Title: Dynein axonemal heavy chain 5 (Dnah5), Rattus norvegicus [M0R8U1]

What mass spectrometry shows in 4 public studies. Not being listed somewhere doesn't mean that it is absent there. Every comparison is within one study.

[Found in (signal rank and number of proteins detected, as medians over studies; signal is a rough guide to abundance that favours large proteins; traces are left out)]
- INS-1 cells: rank 730 of 5000 (1 study)
- testis: rank 1600 of 2900 (2 studies, 1600 to 1700)

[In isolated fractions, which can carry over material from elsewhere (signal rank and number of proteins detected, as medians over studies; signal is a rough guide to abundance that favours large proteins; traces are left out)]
- cultured neuronal cells, culture medium: rank 390 of 2900 (1 study)